**I79_006244, Galectin, Cricetulus griseus [G3H7B3]**

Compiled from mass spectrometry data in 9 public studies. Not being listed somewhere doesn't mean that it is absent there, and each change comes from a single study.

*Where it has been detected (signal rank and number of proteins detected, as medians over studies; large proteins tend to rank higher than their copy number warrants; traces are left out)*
* CHO-K1GS cells [rank 85 of 4700 (1 study)]
* CHO-K1 cells [rank 240 of 3000 (5 studies, 39 to 620)]
* V79 cells [rank 260 of 2200 (1 study)]
* CHO cells [rank 410 of 1100 (1 study)]

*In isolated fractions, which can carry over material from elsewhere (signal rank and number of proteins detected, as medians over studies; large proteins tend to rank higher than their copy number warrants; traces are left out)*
* CHO cells, subcellular fractions pooled [rank 32 of 4600 (1 study)]
* CHO cells, culture medium [rank 34 of 1400 (1 study)]
* CHO-K1 cells, microvesicles [rank 72 of 300 (1 study)]